## SDHB (Succinate dehydrogenase [ubiquinone] iron-sulfur subunit, mitochondrial), Bos taurus [Q3T189]

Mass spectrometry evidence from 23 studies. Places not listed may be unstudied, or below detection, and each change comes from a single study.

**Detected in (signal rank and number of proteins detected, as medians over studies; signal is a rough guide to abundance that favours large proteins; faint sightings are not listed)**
kidney  rank 240 of 5200 (1 study)
sperm  rank 180 of 1700 (3 studies, 130 to 190)
myoblasts  rank 480 of 4800 (1 study)
skeletal muscle  rank 280 of 940 (1 study)
liver  rank 250 of 720 (1 study)
testis  rank 680 of 4400 (1 study)
granulosa cells  rank 720 of 4100 (1 study)
arcuate nucleus  rank 770 of 4300 (1 study)
embryo  rank 490 of 1700 (1 study)
rumen epithelium  rank 670 of 3000 (1 study)
longissimus thoracis muscle  rank 310 of 600 (1 study)
blastocyst  rank 710 of 2200 (2 studies, 640 to 780)
4-6 cell embryo  rank 620 of 1600 (1 study)
anterior pituitary  rank 950 of 3800 (1 study)
8-12 cell embryo  rank 640 of 1600 (1 study)
corpus luteum  rank 800 of 1700 (1 study)
cumulus cells  rank 990 of 2100 (1 study)
milk somatic cells  rank 1000 of 1500 (1 study)
submandibular gland  rank 1500 of 3100 (1 study)

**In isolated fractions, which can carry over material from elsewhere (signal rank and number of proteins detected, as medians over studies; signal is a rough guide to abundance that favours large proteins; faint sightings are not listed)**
heart, mitochondria  rank 44 of 3500 (1 study)
endometrium, decellularized extracellular matrix  rank 240 of 1900 (1 study)
oviduct, decellularized extracellular matrix  rank 320 of 2500 (1 study)
ovarian cortex, decellularized extracellular matrix  rank 280 of 1900 (1 study)
ovarian medulla, decellularized extracellular matrix  rank 320 of 2200 (1 study)
rod outer segments, membranes  rank 520 of 2900 (1 study)

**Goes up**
conventional differentiation medium vs undifferentiated myoblasts in myoblast medium [primary bovine myoblast lines derived from skeletal muscle and expanded in culture]: 1.7x (n=2)